BCAS3 (BCAS3 microtubule associated cell migration factor) in Sus scrofa [A0A286ZNT2]

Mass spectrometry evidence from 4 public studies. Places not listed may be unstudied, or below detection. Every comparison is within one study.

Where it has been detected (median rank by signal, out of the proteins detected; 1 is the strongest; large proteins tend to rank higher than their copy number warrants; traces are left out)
  caudate nucleus  #1400 of 5100 (1 study)
  cerebral cortex  #1700 of 4600 (1 study)
  pituitary gland  #3200 of 6400 (1 study)
  pancreas  #4500 of 6900 (1 study)
  pancreatic ductal organoids  #5500 of 8300 (1 study)